## IMP4 IMP U3 small nucleolar ribonucleoprotein 4, Chlorocebus sabaeus

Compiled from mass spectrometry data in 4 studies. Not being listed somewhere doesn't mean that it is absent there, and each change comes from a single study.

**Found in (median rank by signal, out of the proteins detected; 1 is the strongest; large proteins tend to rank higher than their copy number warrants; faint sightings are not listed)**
COS-7 cells: rank 1800 of 7900 (1 study)
Vero E6 cells: rank 2400 of 5100 (2 studies, 2200 to 2500)
Vero E6 cells (Chlorocebus sabaeus with Severe acute respiratory syndrome coronavirus 2): rank 2300 of 4400 (3 studies, 2100 to 2700)